# cg9346 (U2 snRNP-associated SURP motif-containing protein) in Drosophila melanogaster [Q9W2N6]

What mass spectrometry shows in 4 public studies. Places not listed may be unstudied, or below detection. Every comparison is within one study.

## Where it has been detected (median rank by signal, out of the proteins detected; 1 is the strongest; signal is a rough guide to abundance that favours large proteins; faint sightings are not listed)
  prepupa	rank 2100 of 6900 (1 study)
  S2R+ cells	rank 2400 of 4200 (1 study)

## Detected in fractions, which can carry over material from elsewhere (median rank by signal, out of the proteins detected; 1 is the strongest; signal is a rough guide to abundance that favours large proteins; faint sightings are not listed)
  embryo, nucleus	rank 870 of 3600 (1 study)

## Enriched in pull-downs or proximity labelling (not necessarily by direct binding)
  oligo-dT polyA+ RNA pull-downs from Drosophila S2 cells; UV crosslinked vs non-crosslinked: quantified only in UV (n=3)